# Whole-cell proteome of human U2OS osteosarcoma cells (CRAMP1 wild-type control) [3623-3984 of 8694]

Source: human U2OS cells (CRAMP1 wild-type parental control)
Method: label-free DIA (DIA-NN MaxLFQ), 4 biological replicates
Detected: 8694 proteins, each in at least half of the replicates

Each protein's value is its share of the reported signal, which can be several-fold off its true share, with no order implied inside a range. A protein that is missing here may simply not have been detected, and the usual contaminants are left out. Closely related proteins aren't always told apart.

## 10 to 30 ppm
Gene	Accession	Protein
AARS2	Q5JTZ9	Alanine--tRNA ligase, mitochondrial
ABHD5	Q8WTS1	1-acylglycerol-3-phosphate O-acyltransferase ABHD5
ACAP2	Q15057	Arf-GAP with coiled-coil, ANK repeat and PH domain-containing protein 2
ACSF2	Q96CM8	Medium-chain acyl-CoA ligase ACSF2, mitochondrial
ACSL4	O60488	Long-chain-fatty-acid--CoA ligase 4
ACTR5	Q9H9F9	Actin-related protein 5
AGRN	O00468	Agrin
AKT2	P31751	RAC-beta serine/threonine-protein kinase
ALG5	Q9Y673	Dolichyl-phosphate beta-glucosyltransferase
ALKBH5	Q6P6C2	RNA demethylase ALKBH5
AMZ2	Q86W34	Archaemetzincin-2
ANO6	Q4KMQ2	Anoctamin-6
AP1G2	O75843	AP-1 complex subunit gamma-like 2
APOBEC3B	Q9UH17	DNA dC->dU-editing enzyme APOBEC-3B
APTX	Q7Z2E3	Aprataxin
AQR	O60306	RNA helicase aquarius
ARFIP1	P53367	Arfaptin-1
ARFIP2	P53365	Arfaptin-2
ARHGAP12	Q8IWW6	Rho GTPase-activating protein 12
ARL13B	Q3SXY8	ADP-ribosylation factor-like protein 13B
ASDURF	L0R819	ASNSD1 upstream open reading frame protein
ASF1B	Q9NVP2	Histone chaperone ASF1B
ATAD1	Q8NBU5	Outer mitochondrial transmembrane helix translocase
ATG2A	Q2TAZ0	Autophagy-related protein 2 homolog A
ATG9A	Q7Z3C6	Autophagy-related protein 9A
ATP6V0A2	Q9Y487	V-type proton ATPase 116 kDa subunit a 2
ATPAF1	Q5TC12	ATP synthase mitochondrial F1 complex assembly factor 1
BAD	Q92934	Bcl2-associated agonist of cell death
BAG2	O95816	BAG family molecular chaperone regulator 2
BBX	Q8WY36	HMG box transcription factor BBX
BCAR1	P56945	Breast cancer anti-estrogen resistance protein 1
BTF3L4	Q96K17	Transcription factor BTF3 homolog 4
C2orf49	Q9BVC5	Ashwin
C4A	P0C0L4	Complement C4-A
CANT1	Q8WVQ1	Soluble calcium-activated nucleotidase 1
CAPN7	Q9Y6W3	Calpain-7
CARNMT1	Q8N4J0	Carnosine N-methyltransferase
CARS2	Q9HA77	Probable cysteine--tRNA ligase, mitochondrial
CASC3	O15234	Protein CASC3
CASK	O14936	Peripheral plasma membrane protein CASK
CBX8	Q9HC52	Chromobox protein homolog 8
CCNDBP1	O95273	Cyclin-D1-binding protein 1
CCNT2	O60583	Cyclin-T2
CD109	Q6YHK3	CD109 antigen
CDC123	O75794	Translation initiation factor eIF2 assembly protein
CDC42BPB	Q9Y5S2	Serine/threonine-protein kinase MRCK beta
CEP55	Q53EZ4	Centrosomal protein of 55 kDa
CEP85L	Q5SZL2	Centrosomal protein of 85 kDa-like
CERS6	Q6ZMG9	Ceramide synthase 6
CERT1	Q9Y5P4	Ceramide transfer protein
CHEK1	O14757	Serine/threonine-protein kinase Chk1
CHMP1A	Q9HD42	Charged multivesicular body protein 1a
CHMP4A	Q9BY43	Charged multivesicular body protein 4a
CISD3	P0C7P0	CDGSH iron-sulfur domain-containing protein 3, mitochondrial
CMBL	Q96DG6	Carboxymethylenebutenolidase homolog
CNOT4	O95628	CCR4-NOT transcription complex subunit 4
COMMD1	Q8N668	COMM domain-containing protein 1
COMMD10	Q9Y6G5	COMM domain-containing protein 10
COMMD8	Q9NX08	COMM domain-containing protein 8
CPSF2	Q9P2I0	Cleavage and polyadenylation specificity factor subunit 2
CRADD	P78560	Death domain-containing protein CRADD
CRIP2	P52943	Cysteine-rich protein 2
CSNK1G3	Q9Y6M4	Casein kinase I isoform gamma-3
CTR9	Q6PD62	RNA polymerase-associated protein CTR9 homolog
CTSZ	Q9UBR2	Cathepsin Z
CUL9	Q8IWT3	Cullin-9
CUSTOS	Q96C57	Protein CUSTOS
DCAF8	Q5TAQ9	DDB1- and CUL4-associated factor 8
DCP1A	Q9NPI6	mRNA-decapping enzyme 1A
DDRGK1	Q96HY6	DDRGK domain-containing protein 1
DDX10	Q13206	Probable ATP-dependent RNA helicase DDX10
DDX49	Q9Y6V7	Probable ATP-dependent RNA helicase DDX49
DENND2B	P78524	DENN domain-containing protein 2B
DENR	O43583	Density-regulated protein
DHX35	Q9H5Z1	Probable ATP-dependent RNA helicase DHX35
DHX57	Q6P158	Putative ATP-dependent RNA helicase DHX57
DIP2A	Q14689	Disco-interacting protein 2 homolog A
DNAJB12	Q9NXW2	DnaJ homolog subfamily B member 12
DNAJC21	Q5F1R6	DnaJ homolog subfamily C member 21
DNAL1	Q4LDG9	Dynein axonemal light chain 1
DSN1	Q9H410	Kinetochore-associated protein DSN1 homolog
DUS3L	Q96G46	tRNA-dihydrouridine(47) synthase [NAD(P)(+)]-like
EBNA1BP2	Q99848	Probable rRNA-processing protein EBP2
ECSIT	Q9BQ95	Evolutionarily conserved signaling intermediate in Toll pathway, mitochondrial
EDC3	Q96F86	Enhancer of mRNA-decapping protein 3
EI24	O14681	Etoposide-induced protein 2.4 homolog
EIF1B/EIF1	O60739	Eukaryotic translation initiation factor 1b
EMC10	Q5UCC4	ER membrane protein complex subunit 10
EMC4	Q5J8M3	ER membrane protein complex subunit 4
EPN1	Q9Y6I3	Epsin-1
EPN2	O95208	Epsin-2
EXOSC8	Q96B26	Exosome complex component RRP43
EYA3	Q99504	Protein phosphatase EYA3
FAM120B	Q96EK7	Constitutive coactivator of peroxisome proliferator-activated receptor gamma
FAM120C	Q9NX05	Constitutive coactivator of PPAR-gamma-like protein 2
FAM133B	Q5BKY9	Protein FAM133B
FAM234A	Q9H0X4	Protein FAM234A
FAM241B	Q96D05	Protein FAM241B
FAM3C	Q92520	Protein FAM3C
FKBP5	Q13451	Peptidyl-prolyl cis-trans isomerase FKBP5
FNBP4	Q8N3X1	Formin-binding protein 4
FTSJ1	Q9UET6	tRNA (cytidine(32)/guanosine(34)-2'-O)-methyltransferase
GABPA	Q06546	GA-binding protein alpha chain
GALC	P54803	Galactocerebrosidase
GATC	O43716	Glutamyl-tRNA(Gln) amidotransferase subunit C, mitochondrial
GEMIN8	Q9NWZ8	Gem-associated protein 8
GET4	Q7L5D6	Golgi to ER traffic protein 4 homolog
GFM2	Q969S9	Ribosome-releasing factor 2, mitochondrial
GFOD2	Q3B7J2	Glucose-fructose oxidoreductase domain-containing protein 2
GLT8D1	Q68CQ7	Glycosyltransferase 8 domain-containing protein 1
GLTP	Q9NZD2	Glycolipid transfer protein
GMDS	O60547	GDP-mannose 4,6 dehydratase
GNG10/DNAJC25	P50151	Guanine nucleotide-binding protein G(I)/G(S)/G(O) subunit gamma-10
GNL2	Q13823	Nucleolar GTP-binding protein 2
GPD1L	Q8N335	Glycerol-3-phosphate dehydrogenase 1-like protein
GRIPAP1	Q4V328	GRIP1-associated protein 1
GUF1	Q8N442	Translation factor GUF1, mitochondrial
HAUS5	O94927	HAUS augmin-like complex subunit 5
HEATR3	Q7Z4Q2	HEAT repeat-containing protein 3
HECTD3	Q5T447	E3 ubiquitin-protein ligase HECTD3
HELLS	Q9NRZ9	Lymphoid-specific helicase
HELZ	P42694	Probable helicase with zinc finger domain
HELZ2	Q9BYK8	3'-5' exoribonuclease HELZ2
HERC2	O95714	E3 ubiquitin-protein ligase HERC2
HERC4	Q5GLZ8	Probable E3 ubiquitin-protein ligase HERC4
HNRNPLL	Q8WVV9	Heterogeneous nuclear ribonucleoprotein L-like
HOMER2	Q9NSB8	Homer protein homolog 2
HOMER3	Q9NSC5	Homer protein homolog 3
HPCAL1	P37235	Hippocalcin-like protein 1
HS2ST1	Q7LGA3	Heparan sulfate 2-O-sulfotransferase 1
HUS1	O60921	Checkpoint protein HUS1
HYPK	Q9NX55	Huntingtin-interacting protein K
IBA57	Q5T440	Iron-sulfur cluster assembly factor IBA57, mitochondrial
ID1	P41134	DNA-binding protein inhibitor ID-1
IDH3G	P51553	Isocitrate dehydrogenase [NAD] subunit gamma, mitochondrial
IFIT1	P09914	Antiviral innate immune response effector IFIT1
IFRD2	Q12894	Interferon-related developmental regulator 2
IGFBP7	Q16270	Insulin-like growth factor-binding protein 7
IGSF3	O75054	Immunoglobulin superfamily member 3
INPP5K	Q9BT40	Inositol polyphosphate 5-phosphatase K
INTS10	Q9NVR2	Integrator complex subunit 10
INTS7	Q9NVH2	Integrator complex subunit 7
IPO13	O94829	Importin-13
IRAK4	Q9NWZ3	Interleukin-1 receptor-associated kinase 4
IREB2	P48200	Iron-responsive element-binding protein 2
IRF2BP1	Q8IU81	Interferon regulatory factor 2-binding protein 1
IRF3	Q14653	Interferon regulatory factor 3
IRF9	Q00978	Interferon regulatory factor 9
JUND	P17535	Transcription factor JunD
KAT2A	Q92830	Histone acetyltransferase KAT2A
KCTD3	Q9Y597	BTB/POZ domain-containing protein KCTD3
KEAP1	Q14145	Kelch-like ECH-associated protein 1
KIF23	Q02241	Kinesin-like protein KIF23
KIF3A	Q9Y496	Kinesin-like protein KIF3A
KIF3B	O15066	Kinesin-like protein KIF3B
KLC4	Q9NSK0	Kinesin light chain 4
KNL1	Q8NG31	Outer kinetochore KNL1 complex subunit KNL1
KNSTRN	Q9Y448	Small kinetochore-associated protein
KYAT1	Q16773	Kynurenine--oxoglutarate transaminase 1
LAMC1	P11047	Laminin subunit gamma-1
LAMTOR4	Q0VGL1	Ragulator complex protein LAMTOR4
LARP4B	Q92615	La-related protein 4B
LCMT2	O60294	tRNA wybutosine-synthesizing protein 4
LHPP	Q9H008	Phospholysine phosphohistidine inorganic pyrophosphate phosphatase
LLPH	Q9BRT6	Protein LLP homolog
LONP2	Q86WA8	Lon protease homolog 2, peroxisomal
LRBA	P50851	Lipopolysaccharide-responsive and beige-like anchor protein
LRCH4	O75427	Leucine-rich repeat and calponin homology domain-containing protein 4
LRRC8A	Q8IWT6	Volume-regulated anion channel subunit LRRC8A
MAN1A1	P33908	Mannosyl-oligosaccharide 1,2-alpha-mannosidase IA
MAP2K3	P46734	Dual specificity mitogen-activated protein kinase kinase 3
MAPKAPK2	P49137	MAP kinase-activated protein kinase 2
MB21D2	Q8IYB1	Nucleotidyltransferase MB21D2
MDP1	Q86V88	Magnesium-dependent phosphatase 1
MED30	Q96HR3	Mediator of RNA polymerase II transcription subunit 30
MGMT	P16455	Methylated-DNA--protein-cysteine methyltransferase
MGST2	Q99735	Microsomal glutathione S-transferase 2
MORF4L1	Q9UBU8	Mortality factor 4-like protein 1
MRGBP	Q9NV56	MRG/MORF4L-binding protein
MRPL48	Q96GC5	Large ribosomal subunit protein mL48
MRPL50	Q8N5N7	Large ribosomal subunit protein mL50
MRPS18C	Q9Y3D5	Small ribosomal subunit protein bS18m
MRPS9	P82933	Small ribosomal subunit protein uS9m
MTA1	Q13330	Metastasis-associated protein MTA1
MTNAP1	Q9BSJ5	Mitochondrial nucleoid-associated protein 1
MTRR	Q9UBK8	Methionine synthase reductase
MYH14	Q7Z406	Myosin-14
NAA40	Q86UY6	N-alpha-acetyltransferase 40
NBAS	A2RRP1	NBAS subunit of NRZ tethering complex
NDC1	Q9BTX1	Nucleoporin NDC1
NDUFAF3	Q9BU61	NADH dehydrogenase [ubiquinone] 1 alpha subcomplex assembly factor 3
NDUFAF7	Q7L592	Protein arginine methyltransferase NDUFAF7, mitochondrial
NDUFB3	O43676	NADH dehydrogenase [ubiquinone] 1 beta subcomplex subunit 3
NEIL2	Q969S2	Endonuclease 8-like 2
NF1	P21359	Neurofibromin
NFATC2IP	Q8NCF5	NFATC2-interacting protein
NFKBIE	O00221	NF-kappa-B inhibitor epsilon
NHP2	Q9NX24	H/ACA ribonucleoprotein complex subunit 2
NIP7	Q9Y221	60S ribosome subunit biogenesis protein NIP7 homolog
NME6	O75414	Nucleoside diphosphate kinase 6
NOL11	Q9H8H0	Nucleolar protein 11
NR2C2AP	Q86WQ0	Nuclear receptor 2C2-associated protein
NRBF2	Q96F24	Nuclear receptor-binding factor 2
NSMAF	Q92636	Protein FAN
NSUN6	Q8TEA1	tRNA (cytosine(72)-C(5))-methyltransferase NSUN6
NTM	Q9P121	Neurotrimin
NUDCD3	Q8IVD9	NudC domain-containing protein 3
OARD1	Q9Y530	ADP-ribose glycohydrolase OARD1
OPTN	Q96CV9	Optineurin
ORC4	O43929	Origin recognition complex subunit 4
OSBPL11	Q9BXB4	Oxysterol-binding protein-related protein 11
OSTC	Q9NRP0	Oligosaccharyltransferase complex subunit OSTC
OTUD6B	Q8N6M0	Deubiquitinase OTUD6B
OTUD7B	Q6GQQ9	OTU domain-containing protein 7B
OTULIN	Q96BN8	Ubiquitin thioesterase otulin
PCTP	Q9UKL6	Phosphatidylcholine transfer protein
PCYT2	Q99447	Ethanolamine-phosphate cytidylyltransferase
PDCD11	Q14690	Protein RRP5 homolog
PDK2	Q15119	[Pyruvate dehydrogenase (acetyl-transferring)] kinase isozyme 2, mitochondrial
PGGT1B	P53609	Geranylgeranyl transferase type-1 subunit beta
PHACTR4	Q8IZ21	Phosphatase and actin regulator 4
PHLDA3	Q9Y5J5	Pleckstrin homology-like domain family A member 3
PHYHD1	Q5SRE7	Phytanoyl-CoA dioxygenase domain-containing protein 1
PIK3CA	P42336	Phosphatidylinositol 4,5-bisphosphate 3-kinase catalytic subunit alpha isoform
PLA2G15	Q8NCC3	Lysosomal phospholipase A and acyltransferase
PLEKHF2	Q9H8W4	Pleckstrin homology domain-containing family F member 2
PMS1	P54277	PMS1 protein homolog 1
PNPLA6	Q8IY17	Patatin-like phospholipase domain-containing protein 6
POFUT2	Q9Y2G5	GDP-fucose protein O-fucosyltransferase 2
POLR1E	Q9GZS1	DNA-directed RNA polymerase I subunit RPA49
POLR3B	Q9NW08	DNA-directed RNA polymerase III subunit RPC2
POM121	Q96HA1	Nuclear envelope pore membrane protein POM 121
PPIE	Q9UNP9	Peptidyl-prolyl cis-trans isomerase E
PPP3R1	P63098	Calcineurin subunit B type 1
PRKCD	Q05655	Protein kinase C delta type
PRKD2	Q9BZL6	Serine/threonine-protein kinase D2
PRPF3	O43395	U4/U6 small nuclear ribonucleoprotein Prp3
PRR36	Q9H6K5	Proline-rich protein 36
PRXL2B	Q8TBF2	Prostamide/prostaglandin F synthase
PWP1	Q13610	Periodic tryptophan protein 1 homolog
QRICH1	Q2TAL8	Transcriptional regulator QRICH1
QRSL1	Q9H0R6	Glutamyl-tRNA(Gln) amidotransferase subunit A, mitochondrial
RAB3GAP1	Q15042	Rab3 GTPase-activating protein catalytic subunit
RAD1	O60671	Cell cycle checkpoint protein RAD1
RAD23A	P54725	UV excision repair protein RAD23 homolog A
RAI14	Q9P0K7	Ankycorbin
RAMAC	Q9BTL3	RNA guanine-N7 methyltransferase activating subunit
RANBP9	Q96S59	Ran-binding protein 9
RAP1BL/RAP1B	A6NIZ1	Ras-related protein Rap-1b-like protein
RAPGEF6	Q8TEU7	Rap guanine nucleotide exchange factor 6
RBM22	Q9NW64	Pre-mRNA-splicing factor RBM22
RBMS1	P29558	RNA-binding motif, single-stranded-interacting protein 1
RCOR1	Q9UKL0	REST corepressor 1
RECQL4	O94761	ATP-dependent DNA helicase Q4
REX1BD	Q96EN9	Required for excision 1-B domain-containing protein
RFX1	P22670	MHC class II regulatory factor RFX1
RHOBTB3	O94955	Rho-related BTB domain-containing protein 3
RHOC	P08134	Rho-related GTP-binding protein RhoC
RICTOR	Q6R327	Rapamycin-insensitive companion of mTOR
RIGI	O95786	Antiviral innate immune response receptor RIG-I
RIPOR1	Q6ZS17	Rho family-interacting cell polarization regulator 1
RNASEH2B	Q5TBB1	Ribonuclease H2 subunit B
RNF114	Q9Y508	E3 ubiquitin-protein ligase RNF114
RNF31	Q96EP0	E3 ubiquitin-protein ligase RNF31
RPA2	P15927	Replication protein A 32 kDa subunit
RPP38	P78345	Ribonuclease P protein subunit p38
RPS19BP1	Q86WX3	Active regulator of SIRT1
RPTOR	Q8N122	Regulatory-associated protein of mTOR
RPUSD4	Q96CM3	Pseudouridylate synthase RPUSD4, mitochondrial
RUFY3	Q7L099	Protein RUFY3
RUSF1	Q96GQ5	RUS family member 1
S100A16	Q96FQ6	Protein S100-A16
SACS	Q9NZJ4	Sacsin
SART1	O43290	U4/U6.U5 tri-snRNP-associated protein 1
SCAMP1	O15126	Secretory carrier-associated membrane protein 1
SCLY	Q96I15	Selenocysteine lyase
SDF2	Q99470	Stromal cell-derived factor 2
SETD3	Q86TU7	Actin-histidine N-methyltransferase
SETMAR	Q53H47	Histone-lysine N-methyltransferase SETMAR
SEZ6L2	Q6UXD5	Seizure 6-like protein 2
SIK3	Q9Y2K2	Serine/threonine-protein kinase SIK3
SLC25A4	P12235	ADP/ATP translocase 1
SLC2A3	P11169	Solute carrier family 2, facilitated glucose transporter member 3
SLC67A1	Q96BI1	Solute carrier family 67 member A1
SLTM	Q9NWH9	SAFB-like transcription modulator
SMNDC1	O75940	Survival of motor neuron-related-splicing factor 30
SNX15	Q9NRS6	Sorting nexin-15
SPAG1	Q07617	Sperm-associated antigen 1
SPECC1L	Q69YQ0	Cytospin-A
SPTBN2	O15020	Spectrin beta chain, non-erythrocytic 2
SRBD1	Q8N5C6	S1 RNA-binding domain-containing protein 1
SRPK1	Q96SB4	SRSF protein kinase 1
SRR	Q9GZT4	Serine racemase
STN1	Q9H668	CST complex subunit STN1
STX16	O14662	Syntaxin-16
STXBP6	Q8NFX7	Syntaxin-binding protein 6
SUGP1	Q8IWZ8	SURP and G-patch domain-containing protein 1
SURF2	Q15527	Surfeit locus protein 2
SYVN1	Q86TM6	E3 ubiquitin-protein ligase synoviolin
TAB2	Q9NYJ8	TGF-beta-activated kinase 1 and MAP3K7-binding protein 2
TADA2B	Q86TJ2	Transcriptional adapter 2-beta
TANC1	Q9C0D5	Protein TANC1
TANC2	Q9HCD6	Protein TANC2
TANGO6	Q9C0B7	Transport and Golgi organization protein 6 homolog
TAOK1	Q7L7X3	Serine/threonine-protein kinase TAO1
TARS3	A2RTX5	Threonine--tRNA ligase 2, cytoplasmic
TATDN1	Q6P1N9	Deoxyribonuclease TATDN1
TBC1D2	Q9BYX2	TBC1 domain family member 2A
TBL3	Q12788	Transducin beta-like protein 3
TERF2IP	Q9NYB0	Telomeric repeat-binding factor 2-interacting protein 1
TFCP2	Q12800	Alpha-globin transcription factor CP2
TFE3	P19532	Transcription factor E3
TLK2	Q86UE8	Serine/threonine-protein kinase tousled-like 2
TM7SF3	Q9NS93	Transmembrane 7 superfamily member 3
TMA7B/TMA7	A0A024R1R8	Translation machinery-associated protein 7B
TMBIM6	P55061	Bax inhibitor 1
TMPPE	Q6ZT21	Transmembrane protein with metallophosphoesterase domain
TMTC3	Q6ZXV5	Protein O-mannosyl-transferase TMTC3
TOR1A	O14656	Torsin-1A
TOX4	O94842	TOX high mobility group box family member 4
TP53I11	O14683	Tumor protein p53-inducible protein 11
TPBG	Q13641	Trophoblast glycoprotein
TRIP10	Q15642	Cdc42-interacting protein 4
TRIP12	Q14669	E3 ubiquitin-protein ligase TRIP12
TRIR	Q9BQ61	Telomerase RNA component interacting RNase
TRMT2A	Q8IZ69	tRNA (uracil-5-)-methyltransferase homolog A
TRMT61A	Q96FX7	tRNA (adenine(58)-N(1))-methyltransferase catalytic subunit TRMT61A
TSPO	P30536	Translocator protein
TTC38	Q5R3I4	Tetratricopeptide repeat protein 38
TTI1	O43156	TELO2-interacting protein 1 homolog
TTL	Q8NG68	Tubulin--tyrosine ligase
TTPAL	Q9BTX7	Alpha-tocopherol transfer protein-like
TUBD1	Q9UJT1	Tubulin delta chain
TXLNG	Q9NUQ3	Gamma-taxilin
UBE2H	P62256	Ubiquitin-conjugating enzyme E2 H
UBE3A	Q05086	Ubiquitin-protein ligase E3A
UBR7	Q8N806	Putative E3 ubiquitin-protein ligase UBR7
UCHL5	Q9Y5K5	Ubiquitin carboxyl-terminal hydrolase isozyme L5
UEVLD	Q8IX04	Ubiquitin-conjugating enzyme E2 variant 3
UHRF1	Q96T88	E3 ubiquitin-protein ligase UHRF1
USP28	Q96RU2	Ubiquitin carboxyl-terminal hydrolase 28
USP46	P62068	Ubiquitin carboxyl-terminal hydrolase 46
VCPIP1	Q96JH7	Deubiquitinating protein VCPIP1
VIPAS39	Q9H9C1	Spermatogenesis-defective protein 39 homolog
VPS13A	Q96RL7	Intermembrane lipid transfer protein VPS13A
VPS52	Q8N1B4	Vacuolar protein sorting-associated protein 52 homolog
VWA8	A3KMH1	von Willebrand factor A domain-containing protein 8
WASHC2A	Q641Q2	WASH complex subunit 2A
WDR33	Q9C0J8	pre-mRNA 3' end processing protein WDR33
WDR73	Q6P4I2	Integrator complex assembly factor WDR73
WDR89	Q96FK6	WD repeat-containing protein 89
WDR91	A4D1P6	WD repeat-containing protein 91
XRN1	Q8IZH2	5'-3' exoribonuclease 1
YIF1A	O95070	Protein YIF1A
YIF1B	Q5BJH7	Protein YIF1B
ZBTB10	Q96DT7	Zinc finger and BTB domain-containing protein 10
ZC3H13	Q5T200	Zinc finger CCCH domain-containing protein 13
ZFAND1	Q8TCF1	AN1-type zinc finger protein 1
ZFYVE1	Q9HBF4	Zinc finger FYVE domain-containing protein 1
ZFYVE26	Q68DK2	Zinc finger FYVE domain-containing protein 26
ZNF324	O75467	Zinc finger protein 324A
ZPR1	O75312	Zinc finger protein ZPR1